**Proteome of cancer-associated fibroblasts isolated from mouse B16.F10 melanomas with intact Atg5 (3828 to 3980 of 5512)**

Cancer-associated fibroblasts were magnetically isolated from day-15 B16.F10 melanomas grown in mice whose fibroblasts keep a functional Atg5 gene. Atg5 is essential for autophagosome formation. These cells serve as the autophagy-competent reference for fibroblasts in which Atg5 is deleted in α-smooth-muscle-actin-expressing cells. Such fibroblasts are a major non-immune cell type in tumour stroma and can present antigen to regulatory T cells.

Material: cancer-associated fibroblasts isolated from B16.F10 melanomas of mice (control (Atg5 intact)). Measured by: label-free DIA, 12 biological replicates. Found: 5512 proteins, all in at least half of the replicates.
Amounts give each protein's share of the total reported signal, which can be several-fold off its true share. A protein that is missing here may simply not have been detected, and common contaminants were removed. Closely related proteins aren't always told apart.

| Gene | Share (ppm) |
| --- | --- |
| Lpcat3 | 19 |
| Trmu | 19 |
| Aars2 | 19 |
| Pld3 | 19 |
| Pals1 | 19 |
| Rsbn1 | 18 |
| Kif3b | 18 |
| Obsl1 | 18 |
| Herc2 | 18 |
| Gnaq | 18 |
| Wdr81 | 18 |
| Smpdl3a | 18 |
| Dgkd | 18 |
| Mrpl46 | 18 |
| Ampd3 | 18 |
| Rnf40 | 18 |
| Tp53rkb | 18 |
| Cdh2 | 18 |
| Mrpl19 | 18 |
| Syde1 | 18 |
| Rab6b | 18 |
| Oxa1l | 18 |
| Neu1 | 18 |
| Pmvk | 18 |
| Fgg | 18 |
| Dctn3 | 18 |
| Snap29 | 18 |
| Septin10 | 18 |
| Aifm2 | 18 |
| Lsm14b | 18 |
| Wdr37 | 18 |
| Usp16 | 18 |
| Suz12 | 18 |
| Chchd6 | 18 |
| Cul7 | 18 |
| Utp23 | 18 |
| Cpe | 18 |
| Nme3 | 18 |
| Surf2 | 18 |
| Pola2 | 18 |
| Pnpla2 | 18 |
| Cox7c | 18 |
| Golim4 | 18 |
| Kif1b | 18 |
| Sec11c | 18 |
| Tbc1d9b | 18 |
| Nol9 | 18 |
| Arhgap18 | 18 |
| Serpinb9 | 18 |
| Pelp1 | 18 |
| Pex16 | 18 |
| Hectd3 | 18 |
| Isoc1 | 18 |
| Recql4 | 18 |
| Smap2 | 18 |
| Aasdhppt | 18 |
| Siae | 18 |
| Sun1 | 18 |
| Lhpp | 18 |
| Gm55359 | 18 |
| Nkiras2 | 18 |
| Akt1s1 | 18 |
| Daglb | 18 |
| Hmgn5 | 18 |
| Agap3 | 18 |
| Bola3 | 18 |
| Lsm2 | 18 |
| Ncapg2 | 18 |
| Acss1 | 18 |
| Uck2 | 18 |
| Tmsb10 | 18 |
| Trio | 18 |
| Alg3 | 18 |
| Uchl1 | 18 |
| Armc1 | 18 |
| Mocs3 | 18 |
| Polr1b | 18 |
| Lage3 | 18 |
| Mgat1 | 18 |
| Prpf39 | 18 |
| Xpnpep3 | 18 |
| Chek2 | 18 |
| Eef1akmt2 | 18 |
| Mrps33 | 18 |
| Peak1 | 18 |
| Jpt2 | 18 |
| Pank2/Pank3 | 18 |
| Pitpnc1 | 18 |
| Ntpcr | 18 |
| Atl1 | 18 |
| Atpaf2 | 18 |
| Ankzf1 | 18 |
| Celsr2 | 18 |
| Kyat1 | 18 |
| Trappc5 | 18 |
| Ikbkb | 18 |
| Mrps11 | 18 |
| Zfp28/Znf18/Znf319 | 18 |
| Cntfr | 17 |
| Triobp | 17 |
| Snap23 | 17 |
| Slc12a9 | 17 |
| Cyp20a1 | 17 |
| Fkbp10 | 17 |
| Atp2a3 | 17 |
| Sp1 | 17 |
| Nanp | 17 |
| Ubxn6 | 17 |
| Eif2ak3 | 17 |
| Polb | 17 |
| Luc7l | 17 |
| Zcchc17 | 17 |
| Txnrd3 | 17 |
| Tmem9b | 17 |
| Vkorc1l1 | 17 |
| Pcid2 | 17 |
| Gfap | 17 |
| Utp3 | 17 |
| Taok3 | 17 |
| Dnajc21 | 17 |
| Tmem63a | 17 |
| Acox3 | 17 |
| Pfdn1 | 17 |
| Vps50 | 17 |
| Parva | 17 |
| Syf2 | 17 |
| Znf655 | 17 |
| Ppp3ca | 17 |
| Dag1 | 17 |
| Polr1d | 17 |
| Fnbp4 | 17 |
| Dctd | 17 |
| Sf3b4 | 17 |
| Atg101 | 17 |
| Hbp1 | 17 |
| Baiap2l1 | 17 |
| Saal1 | 17 |
| Q8K039 | 17 |
| Lzic | 17 |
| Nsa2 | 17 |
| Wiz | 17 |
| ENSEMBL:ENSBTAP00000031900 | 17 |
| Znf771 | 17 |
| Mthfr | 17 |
| Afap1 | 17 |
| Hebp2 | 17 |
| Rhbdd1 | 17 |
| Klhdc10 | 17 |
| Abt1 | 17 |
| Hspa13 | 17 |
| Rab31 | 17 |
| Tab1 | 17 |
| Gatd1 | 17 |